## Tsf1 Transferrin in Drosophila melanogaster

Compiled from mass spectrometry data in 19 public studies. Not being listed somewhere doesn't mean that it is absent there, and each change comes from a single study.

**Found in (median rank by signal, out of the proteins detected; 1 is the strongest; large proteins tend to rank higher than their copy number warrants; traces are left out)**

* trachea: rank 21 of 700 (1 study)
* head: rank 140 of 5300 (3 studies, 53 to 220)
* testis: rank 150 of 5700 (1 study)
* whole body: rank 200 of 3100 (3 studies, 110 to 320)
* prepupa: rank 320 of 6900 (1 study)
* embryo: rank 160 of 1600 (1 study)
* female reproductive tract: rank 180 of 1700 (1 study)
* larva: rank 340 of 5100 (2 studies, 150 to 530)
* male accessory gland: rank 290 of 1500 (1 study)
* flight muscle: rank 770 of 2200 (1 study)
* midgut: rank 1000 of 1900 (2 studies, 430 to 1600)

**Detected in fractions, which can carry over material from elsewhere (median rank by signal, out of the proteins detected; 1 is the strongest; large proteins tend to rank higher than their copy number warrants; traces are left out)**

* brain, mitochondria: rank 110 of 2000 (1 study)

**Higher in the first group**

* POLγ exonuclease-deficient mtDNA mutator vs tamas wild-type control [fat body of third instar Drosophila melanogaster larvae]: 3.6x (n=4)
* P. entomophila infection (16 h) vs uninfected [dissected guts of adult female Drosophila melanogaster]: 4.2x (n=5)
* POLγ exonuclease-deficient mtDNA mutator vs tamas wild-type control [whole third instar Drosophila melanogaster larvae]: 4.2x (n=4)
* Acetobacter recolonization vs germ-free [whole Drosophila melanogaster flies]: 1.8x (n=3)

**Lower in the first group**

* lgl mutant vs wild type, at 6 h [intestines of adult Drosophila melanogaster]: 1.8x (n=3)
* heterozygous atg2 mutation vs mtDNA mutator alone [whole third instar Drosophila melanogaster larvae]: 2.1x (n=4)
* heterozygous tim14 mutation vs mtDNA mutator alone [whole third instar Drosophila melanogaster larvae]: 1.8x (n=4)
* germ-free vs conventionally reared [whole Drosophila melanogaster flies]: 3x (n=3)

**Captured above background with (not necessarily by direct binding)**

* Sickie co-immunoprecipitation vs mCherry control [co-immunoprecipitates from Drosophila melanogaster tissue]: quantified only in Sickie pull-down (n=3)
* Golgi Mgat2-TurboID vs lacZ control without TurboID [biotinylated proteins pulled down from larval hemolymph of Drosophila melanogaster expressing a biotin ligase in the fat body]: 23x (n=3)
* ER BirA*G3-ER vs lacZ control without TurboID [biotinylated proteins pulled down from larval hemolymph of Drosophila melanogaster expressing a biotin ligase in the fat body]: 8.8x (n=3)
* Golgi Mgat2-TurboID vs cytosolic V5-TurboID [biotinylated proteins pulled down from larval hemolymph of Drosophila melanogaster expressing a biotin ligase in the fat body]: 39x (n=3)